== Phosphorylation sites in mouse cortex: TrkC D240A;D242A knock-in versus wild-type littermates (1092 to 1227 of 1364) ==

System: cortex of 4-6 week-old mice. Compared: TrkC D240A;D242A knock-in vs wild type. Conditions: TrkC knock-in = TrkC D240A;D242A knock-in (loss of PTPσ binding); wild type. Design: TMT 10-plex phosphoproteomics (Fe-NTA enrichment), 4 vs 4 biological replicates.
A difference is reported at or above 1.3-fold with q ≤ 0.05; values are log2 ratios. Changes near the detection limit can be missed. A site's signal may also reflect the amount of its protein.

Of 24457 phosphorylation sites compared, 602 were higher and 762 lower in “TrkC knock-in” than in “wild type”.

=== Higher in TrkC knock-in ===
Luzp1 S887 (Leucine zipper protein 1) [Q8R4U7]: +0.4, 4/4 agree, q=0.02; Ppp1r12c S431 (Protein phosphatase 1 regulatory subunit 12C) [Q3UMT1]: +0.4, 4/4 agree, q=0.006; Usp39 S96 (Ubiquitin carboxyl-terminal hydrolase 39) [Q3TIX9]: +0.4, 4/4 agree, q=0.04; Exoc7 S283 (Exocyst complex component 7) [O35250]: +0.4, 4/4 agree, q=0.02; Spire2 S654 (Protein spire homolog 2) [Q8K1S6]: +0.4, 4/4 agree, q=0.02; Arhgap1 S27 (Rho GTPase-activating protein 1) [Q5FWK3]: +0.4, 4/4 agree, q=0.02; Prrc2c S1517 (Protein PRRC2C) [Q3TLH4]: +0.4, 4/4 agree, q=0.02; Cables1 S272+S274 (CDK5 and ABL1 enzyme substrate 1) [Q9ESJ1]: +0.4, 4/4 agree, q=0.04; Ccdc88a S1703 (Girdin) [Q5SNZ0]: +0.4, 4/4 agree, q=0.009; Prrc2a S18 (Protein PRRC2A) [Q7TSC1]: +0.4, 4/4 agree, q=0.03; Cep170 S122+S125 (Centrosomal protein of 170 kDa) [Q6A065]: +0.4, 4/4 agree, q=0.02; Nav1 S202 (Neuron navigator 1) [Q8CH77]: +0.4, 4/4 agree, q=0.009; Rap1gap2 S488+S495 (Rap1 GTPase-activating protein 2) [Q5SVL6]: +0.4, 4/4 agree, q=0.01; Myo9a S1724 (Unconventional myosin-IXa) [Q8C170]: +0.4, 4/4 agree, q=0.04; Sstr2 T356 (Somatostatin receptor type 2) [P30875]: +0.4, 4/4 agree, q=0.01; Cep170b S490 (Centrosomal protein of 170 kDa protein B) [Q80U49]: +0.4, 4/4 agree, q=0.01; Dyrk2 S48 (Dual specificity tyrosine-phosphorylation-regulated kinase 2) [Q5U4C9]: +0.4, 4/4 agree, q=0.04; Oxr1 S503 (Oxidation resistance protein 1) [Q4KMM3]: +0.4, 4/4 agree, q=0.03; Mical3 S1736 ([F-actin]-monooxygenase MICAL3) [Q8CJ19]: +0.4, 4/4 agree, q=0.03; Tcf20 S1298 (Transcription factor 20) [Q9EPQ8]: +0.4, 4/4 agree, q=0.05; Pkn1 S536+S540 (Serine/threonine-protein kinase N1) [P70268]: +0.4, 4/4 agree, q=0.02; Eif4h S150 (Eukaryotic translation initiation factor 4H) [Q9WUK2]: +0.4, 4/4 agree, q=0.03.
Fcho1 S416 (F-BAR domain only protein 1) [Q8K285]: +0.4, 4/4 agree, q=0.01; Lingo1 S596+S601 (Leucine-rich repeat and immunoglobulin-like domain-containing nogo receptor-interacting protein 1) [Q9D1T0]: +0.4, 4/4 agree, q=0.03; Add1 S481 (Alpha-adducin) [Q9QYC0]: +0.4, 4/4 agree, q=0.02; Cacna1e T29 (Voltage-dependent R-type calcium channel subunit alpha-1E) [Q61290]: +0.4, 4/4 agree, q=0.02; Camsap2 S1248+T1251 (Calmodulin-regulated spectrin-associated protein 2) [Q8C1B1]: +0.4, 4/4 agree, q=0.02; Speg S2451 (Striated muscle-specific serine/threonine-protein kinase) [Q62407]: +0.4, 4/4 agree, q=0.04; Garem1 S356 (GRB2-associated and regulator of MAPK protein) [Q3UFT3]: +0.4, 4/4 agree, q=0.03; Hectd1 S1384 (E3 ubiquitin-protein ligase HECTD1) [Q69ZR2]: +0.4, 4/4 agree, q=0.02; Npy5r S301 (Neuropeptide Y receptor type 5) [O70342]: +0.4, 4/4 agree, q=0.04; Hecw2 S800 (E3 ubiquitin-protein ligase HECW2) [Q6I6G8]: +0.4, 4/4 agree, q=0.04; Rgs9 S600 (Regulator of G-protein signaling 9) [O54828]: +0.4, 4/4 agree, q=0.02; Slc12a5 S1044+S1047 (Solute carrier family 12 member 5) [Q91V14]: +0.4, 4/4 agree, q=0.04; Mical3 S1353 ([F-actin]-monooxygenase MICAL3) [Q8CJ19]: +0.4, 4/4 agree, q=0.02; Zranb2 S288+S290+S294 (Zinc finger Ran-binding domain-containing protein 2) [Q9R020]: +0.4, 4/4 agree, q=0.02; Rasgrf1 S485 (Ras-specific guanine nucleotide-releasing factor 1) [P27671]: +0.4, 4/4 agree, q=0.02; Frmd4a T878 (FERM domain-containing protein 4A) [Q8BIE6]: +0.4, 4/4 agree, q=0.03; Mark2 S445 (Serine/threonine-protein kinase MARK2) [Q05512]: +0.4, 4/4 agree, q=0.01; Araf S255 (Serine/threonine-protein kinase A-Raf) [P04627]: +0.4, 4/4 agree, q=0.02; Srcin1 T92+S98 (SRC kinase signaling inhibitor 1) [Q9QWI6]: +0.4, 4/4 agree, q=0.05; Grin2a S1048 (Glutamate receptor ionotropic, NMDA 2A) [P35436]: +0.4, 4/4 agree, q=0.007; Kif3c S749 (Kinesin-like protein KIF3C) [O35066]: +0.4, 4/4 agree, q=0.04; Wdfy3 S2277 (WD repeat and FYVE domain-containing protein 3) [Q6VNB8]: +0.4, 4/4 agree, q=0.006.
Slc1a2 S558+S562 (Excitatory amino acid transporter 2) [P43006]: +0.4, 4/4 agree, q=0.05; Cdip1 T27 (Cell death-inducing p53-target protein 1) [Q9DB75]: +0.4, 4/4 agree, q=0.02; Arfgef2 S1532+S1535 (Brefeldin A-inhibited guanine nucleotide-exchange protein 2) [A2A5R2]: +0.4, 4/4 agree, q=0.04; Snap91/Gprin3 S248 (Clathrin coat assembly protein AP180) [Q61548]: +0.4, 4/4 agree, q=0.04; Mrtfa S606 (Myocardin-related transcription factor A) [Q8K4J6]: +0.4, 4/4 agree, q=0.02; Rras2 S10 (Ras-related protein R-Ras2) [P62071]: +0.4, 4/4 agree, q=0.03; Deptor S255 (DEP domain-containing mTOR-interacting protein) [Q570Y9]: +0.4, 4/4 agree, q=0.02; Spred1 S318 (Sprouty-related, EVH1 domain-containing protein 1) [Q924S8]: +0.4, 4/4 agree, q=0.01; Rims1 S1214 (Regulating synaptic membrane exocytosis protein 1) [Q99NE5]: +0.4, 4/4 agree, q=0.04; Cobl S1128 (Protein cordon-bleu) [Q5NBX1]: +0.4, 4/4 agree, q=0.02; Tbc1d30 S688 (TBC1 domain family member 30) [Q69ZT9]: +0.4, 4/4 agree, q=0.02; Tbc1d1 S489 (TBC1 domain family member 1) [Q60949]: +0.4, 4/4 agree, q=0.02; Samd8 S15 (Sphingomyelin synthase-related protein 1) [Q9DA37]: +0.4, 4/4 agree, q=0.01.

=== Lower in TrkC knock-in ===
Usp24 S1609 (Ubiquitin carboxyl-terminal hydrolase 24) [B1AY13]: -0.5, 4/4 agree, q=0.03; Nap1l4 S125 (Nucleosome assembly protein 1-like 4) [Q78ZA7]: -0.5, 4/4 agree, q=0.009; Mark3 S400 (MAP/microtubule affinity-regulating kinase 3) [Q03141]: -0.5, 4/4 agree, q=0.007; Zc3h13 S1295+S1297 (Zinc finger CCCH domain-containing protein 13) [E9Q784]: -0.5, 4/4 agree, q=0.03; Med13l T363 (Mediator of RNA polymerase II transcription subunit 13-like) [Q6JPI3]: -0.5, 4/4 agree, q=0.02; Ctnnd2/Pkp4 S531 (Catenin delta-2) [O35927]: -0.5, 4/4 agree, q=0.008; S1pr1 S358 (Sphingosine 1-phosphate receptor 1) [O08530]: -0.5, 4/4 agree, q=0.02; Add2 S594 (Beta-adducin) [Q9QYB8]: -0.5, 4/4 agree, q=0.03; Cnr1 S426+S430 (Cannabinoid receptor 1) [P47746]: -0.5, 4/4 agree, q=0.04; Kalrn S1231 (Kalirin) [A2CG49]: -0.5, 4/4 agree, q=0.009; Map2 S626 (Microtubule-associated protein 2) [P20357]: -0.5, 4/4 agree, q=0.009; Chchd3 S50 (MICOS complex subunit Mic19) [Q9CRB9]: -0.5, 4/4 agree, q=0.01; Rasgrp2 S116 (RAS guanyl-releasing protein 2) [Q9QUG9]: -0.5, 4/4 agree, q=0.02; Scn2a S1052+S1055 (Sodium channel protein type 2 subunit alpha) [B1AWN6]: -0.5, 4/4 agree, q=0.01; Spire1 S247 (Protein spire homolog 1) [Q52KF3]: -0.5, 4/4 agree, q=0.009; Add2 S618 (Beta-adducin) [Q9QYB8]: -0.5, 4/4 agree, q=0.02; Rem2 S334 (GTP-binding protein REM 2) [Q8VEL9]: -0.5, 4/4 agree, q=0.01; Svop S25 (Synaptic vesicle 2-related protein) [Q8BFT9]: -0.5, 4/4 agree, q=0.008; Shank2 S1338 (SH3 and multiple ankyrin repeat domains protein 2) [Q80Z38]: -0.5, 4/4 agree, q=0.008; Cyld S395 (Ubiquitin carboxyl-terminal hydrolase CYLD) [Q80TQ2]: -0.5, 4/4 agree, q=0.008; Ntrk2 S478 (BDNF/NT-3 growth factors receptor) [P15209]: -0.5, 4/4 agree, q=0.03; Rims1 S1102 (Regulating synaptic membrane exocytosis protein 1) [Q99NE5]: -0.5, 4/4 agree, q=0.03.
Rasa3 S528 (Ras GTPase-activating protein 3) [Q60790]: -0.5, 4/4 agree, q=0.02; Neo1 S1245 (Neogenin) [P97798]: -0.5, 4/4 agree, q=0.03; Uba1 S377 (Ubiquitin-like modifier-activating enzyme 1) [Q02053]: -0.5, 4/4 agree, q=0.007; Tra2b T201 (Transformer-2 protein homolog beta) [P62996]: -0.5, 4/4 agree, q=0.03; Bod1l S632 (Biorientation of chromosomes in cell division protein 1-like 1) [E9Q6J5]: -0.5, 4/4 agree, q=0.03; Magi3 S992 (Membrane-associated guanylate kinase, WW and PDZ domain-containing protein 3) [Q9EQJ9]: -0.5, 4/4 agree, q=0.03; Skt S869 (Sickle tail protein) [A2AQ25]: -0.5, 4/4 agree, q=0.02; Srsf12 S139 (Serine/arginine-rich splicing factor 12) [Q8C8K3]: -0.5, 4/4 agree, q=0.01; Epb41l3 S99+S100 (Band 4.1-like protein 3) [Q9WV92]: -0.5, 4/4 agree, q=0.03; Akt3 S120 (RAC-gamma serine/threonine-protein kinase) [Q9WUA6]: -0.5, 4/4 agree, q=0.006; Dnm3 S763 (Dynamin-3) [Q8BZ98]: -0.5, 4/4 agree, q=0.03; Scn2a S471 (Sodium channel protein type 2 subunit alpha) [B1AWN6]: -0.5, 4/4 agree, q=0.02; Pcbp2 S268 (Poly(rC)-binding protein 2) [Q61990]: -0.4, 4/4 agree, q=0.007; Coil S233+S234 (Coilin) [Q5SU73]: -0.4, 4/4 agree, q=0.05; Ttbk2 S1181 (Tau-tubulin kinase 2) [Q3UVR3]: -0.4, 4/4 agree, q=0.03; Kifc3 S815 (Kinesin-like protein KIFC3) [O35231]: -0.4, 4/4 agree, q=0.03; Ubl7 S230 (Ubiquitin-like protein 7) [Q91W67]: -0.4, 4/4 agree, q=0.02; Tra2b S276+S278 (Transformer-2 protein homolog beta) [P62996]: -0.4, 4/4 agree, q=0.04; Map3k10 T799 (Mitogen-activated protein kinase kinase kinase 10) [Q66L42]: -0.4, 4/4 agree, q=0.04; Rab18 S193 (Ras-related protein Rab-18) [P35293]: -0.4, 4/4 agree, q=0.007; Agtpbp1 S483 (Cytosolic carboxypeptidase 1) [Q641K1]: -0.4, 4/4 agree, q=0.01; Gch1 S51 (GTP cyclohydrolase 1) [Q05915]: -0.4, 4/4 agree, q=0.03.
Homer1 S298 (Homer protein homolog 1) [Q9Z2Y3]: -0.4, 4/4 agree, q=0.02; Ndrg3 S374 (Protein NDRG3) [Q9QYF9]: -0.4, 4/4 agree, q=0.03; Rapgef2 S1158 (Rap guanine nucleotide exchange factor 2) [Q8CHG7]: -0.4, 4/4 agree, q=0.02; Pcnx2 S2103 (Pecanex-like protein 2) [Q5DU28]: -0.4, 4/4 agree, q=0.02; Pkd2 S810 (Polycystin-2) [O35245]: -0.4, 4/4 agree, q=0.02; Gja1 S328 (Gap junction alpha-1 protein) [P23242]: -0.4, 4/4 agree, q=0.02; Srsf4 S401 (Serine/arginine-rich splicing factor 4) [Q8VE97]: -0.4, 4/4 agree, q=0.009; Krit1 T151 (Krev interaction trapped protein 1) [Q6S5J6]: -0.4, 4/4 agree, q=0.01; Arhgap12 S335 (Rho GTPase-activating protein 12) [Q8C0D4]: -0.4, 4/4 agree, q=0.05; Atrx S1979 (Transcriptional regulator ATRX) [Q61687]: -0.4, 4/4 agree, q=0.02; Fam135a S454 (Protein FAM135A) [Q6NS59]: -0.4, 4/4 agree, q=0.01; Uck2 S254 (Uridine-cytidine kinase 2) [Q99PM9]: -0.4, 4/4 agree, q=0.02; Rims2 S785 (Regulating synaptic membrane exocytosis protein 2) [Q9EQZ7]: -0.4, 4/4 agree, q=0.02; Sos1 S1078+S1082 (Son of sevenless homolog 1) [Q62245]: -0.4, 4/4 agree, q=0.03; Znf365 S370 (Protein ZNF365) [Q8BG89]: -0.4, 4/4 agree, q=0.04; Setd2 S439 (Histone-lysine N-methyltransferase SETD2) [E9Q5F9]: -0.4, 4/4 agree, q=0.01; Sorbs2 S358 (Sorbin and SH3 domain-containing protein 2) [Q3UTJ2]: -0.4, 4/4 agree, q=0.03; Tecpr1 S384 (Tectonin beta-propeller repeat-containing protein 1) [Q80VP0]: -0.4, 4/4 agree, q=0.02; Camsap1 S1359 (Calmodulin-regulated spectrin-associated protein 1) [A2AHC3]: -0.4, 4/4 agree, q=0.009; Srrm2 S1548+S1552 (Serine/arginine repetitive matrix protein 2) [Q8BTI8]: -0.4, 4/4 agree, q=0.02; Srsf10 S256+S259 (Serine/arginine-rich splicing factor 10) [Q9R0U0]: -0.4, 4/4 agree, q=0.02; Ogfrl1 S353 (Opioid growth factor receptor-like protein 1) [Q8VE52]: -0.4, 4/4 agree, q=0.01.
Dclk1 S347+S352 (Serine/threonine-protein kinase DCLK1) [Q9JLM8]: -0.4, 4/4 agree, q=0.02; Fxyd1 S83 (Phospholemman) [Q9Z239]: -0.4, 4/4 agree, q=0.04; Srrm1 S196+S200 (Serine/arginine repetitive matrix protein 1) [Q52KI8]: -0.4, 4/4 agree, q=0.04; Wdr11 S204+S205 (WD repeat-containing protein 11) [Q8K1X1]: -0.4, 4/4 agree, q=0.02; Tp53bp1 S382 (TP53-binding protein 1) [P70399]: -0.4, 4/4 agree, q=0.02; Septin5 S323+S327+T336 (Septin-5) [Q9Z2Q6]: -0.4, 4/4 agree, q=0.03; Scaf1 S240 (Splicing factor, arginine/serine-rich 19) [Q5U4C3]: -0.4, 4/4 agree, q=0.009; Kcna3 S463+S464 (Potassium voltage-gated channel subfamily A member 3) [P16390]: -0.4, 4/4 agree, q=0.02; Map1b S1662+S1693+S1694 (Microtubule-associated protein 1B) [P14873]: -0.4, 4/4 agree, q=0.02; Shank1 S638 (SH3 and multiple ankyrin repeat domains protein 1) [D3YZU1]: -0.4, 4/4 agree, q=0.01; Ndrg2 S370 (Protein NDRG2) [Q9QYG0]: -0.4, 4/4 agree, q=0.03; Gpr158 S1059 (Metabotropic glycine receptor) [Q8C419]: -0.4, 4/4 agree, q=0.02; Nav3 S1116 (Neuron navigator 3) [Q80TN7]: -0.4, 4/4 agree, q=0.02.